## OGN Mimecan, Bos taurus [P19879]

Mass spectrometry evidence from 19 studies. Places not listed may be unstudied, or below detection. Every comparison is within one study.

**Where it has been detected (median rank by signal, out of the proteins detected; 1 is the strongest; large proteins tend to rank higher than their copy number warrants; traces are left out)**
• foodcrust: rank 18 of 230 (1 study)
• long bone: rank 24 of 90 (1 study)
• skeletal muscle: rank 150 of 940 (1 study)
• corpus luteum: rank 240 of 1700 (1 study)
• vitreous humor: rank 200 of 1200 (1 study)
• rumen epithelium: rank 330 of 3000 (1 study)
• rumen wall: rank 150 of 560 (1 study)
• anterior pituitary: rank 490 of 3800 (1 study)
• testis: rank 570 of 4400 (1 study)
• arcuate nucleus: rank 660 of 4300 (1 study)
• blood serum: rank 200 of 400 (1 study)
• longissimus thoracis muscle: rank 260 of 600 (1 study)
• submandibular gland: rank 930 of 3100 (1 study)
• kidney: rank 2800 of 5200 (1 study)
• myoblasts: rank 2900 of 4800 (1 study)

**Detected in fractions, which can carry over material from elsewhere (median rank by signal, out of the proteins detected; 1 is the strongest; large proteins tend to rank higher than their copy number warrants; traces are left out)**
• oviduct, decellularized extracellular matrix: rank 19 of 2500 (1 study)
• ovarian medulla, decellularized extracellular matrix: rank 42 of 2200 (1 study)
• ovarian cortex, decellularized extracellular matrix: rank 48 of 1900 (1 study)
• endometrium, decellularized extracellular matrix: rank 57 of 1900 (1 study)
• bone, guanidine HCl extract: rank 37 of 620 (1 study)
• bone, hydroxylamine extract: rank 43 of 410 (1 study)
• articular cartilage, culture medium: rank 55 of 470 (1 study)
• bone, hydroxylamine extract of residue: rank 69 of 290 (1 study)
• vitreous humor, extracellular vesicles: rank 210 of 970 (1 study)

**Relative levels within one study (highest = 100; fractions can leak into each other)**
• oviduct decellularized extracellular matrix 100, ovarian medulla decellularized extracellular matrix 37, ovarian cortex decellularized extracellular matrix 30, endometrium decellularized extracellular matrix 15

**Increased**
• culture medium of knee articular cartilage explants from 1-2-week-old calves; dexamethasone vs none, both with injury plus cytokines: 1.5-fold (n=3)
• corpus luteum of German Fleckvieh dairy cows; estrous cycle day >18 vs day 13-17 (regression): 3.1-fold (n=8)
• small extracellular vesicles isolated by ultracentrifugation from foetal bovine serum; heat inactivation after EV depletion vs no heat inactivation: 5.1-fold (n=3)
• small extracellular vesicles isolated by ultracentrifugation from foetal bovine serum; heat inactivation after EV depletion vs heat inactivation before EV depletion: 2-fold (n=3)

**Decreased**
• culture medium of knee articular cartilage explants from 1-2-week-old calves; TNFα/IL-6/sIL-6R cytokines vs untreated: 2.2-fold (n=3)

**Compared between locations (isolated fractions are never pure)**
• Bos taurus decellularized extracellular matrix; endometrium vs oviduct: 5.8-fold lower (n=10)